== Flagellin B (flaB) in Vibrio cholerae ==

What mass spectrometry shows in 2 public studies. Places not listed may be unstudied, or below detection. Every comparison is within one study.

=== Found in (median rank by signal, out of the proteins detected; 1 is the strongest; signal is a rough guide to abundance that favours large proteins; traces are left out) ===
• cultured cells; #300 of 2200 (1 study)

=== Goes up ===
• Vibrio cholerae cells; luxO knockout vs wild type: 1.5× (n=4)

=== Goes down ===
• isolated membrane fraction of Vibrio cholerae N16961 grown in LB broth; rssP::kan mutant vs wild type: 2.7× (n=2)
• Vibrio cholerae cells; rpoN knockout vs wild type: 2.8× (n=4)
• Vibrio cholerae cells; luxO and hapR double knockout vs luxO knockout: 1.4× (n=4)
• Vibrio cholerae N16961 cells; rpoN knockout vs parent strain: 2.7× (n=4)